**rplA – Large ribosomal subunit protein uL1, Francisella tularensis**

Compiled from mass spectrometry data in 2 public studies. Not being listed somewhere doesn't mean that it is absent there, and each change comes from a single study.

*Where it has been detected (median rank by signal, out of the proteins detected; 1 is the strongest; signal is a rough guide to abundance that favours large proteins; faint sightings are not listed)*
- cultured cells [rank 21 of 1300 (1 study)]

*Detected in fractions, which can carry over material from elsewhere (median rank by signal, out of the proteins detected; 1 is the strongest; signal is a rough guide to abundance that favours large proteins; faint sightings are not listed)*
- cultured cells, membranes [rank 15 of 1100 (1 study)]

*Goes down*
- lpxD1 null mutant vs wild type, both at 21 °C, in membrane-enriched fraction of Francisella tularensis subsp. novicida U112 cultures: 1.7-fold (n=3)
- lpxD1 null mutant vs wild type, both at 25 °C, in membrane-enriched fraction of Francisella tularensis subsp. novicida U112 cultures: 1.5-fold (n=3)